# Rv1279 – Uncharacterized GMC-type oxidoreductase Rv1279 in Mycobacterium tuberculosis

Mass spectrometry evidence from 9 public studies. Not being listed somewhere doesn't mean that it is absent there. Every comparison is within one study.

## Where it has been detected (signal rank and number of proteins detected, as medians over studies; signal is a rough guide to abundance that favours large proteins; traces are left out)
- cultured cells	#980 of 2300 (8 studies, middle half 840 to 1000)

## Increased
- zinc-limited vs zinc-replete medium [Mycobacterium tuberculosis H37Rv cultures in Sauton's medium]: 7.5x (n=3)
- corramycin (0.125x MIC, 5 d) vs DMSO [Mycobacterium tuberculosis H37Ra cells grown in 7H9 medium with OADC]: 2.7x (n=4)